## TGGT1_244280, Uncharacterized protein in Toxoplasma gondii

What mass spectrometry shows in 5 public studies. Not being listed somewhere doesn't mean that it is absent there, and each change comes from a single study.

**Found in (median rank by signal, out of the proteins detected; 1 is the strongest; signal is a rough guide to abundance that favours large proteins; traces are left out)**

• cultured cells | no. 870 of 2600 (1 study)
• tachyzoites | no. 1200 of 4400 (3 studies, 930 to 2000)

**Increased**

• cultured human cells | Toxoplasma gondii infection vs uninfected | quantified only in infected (n=6)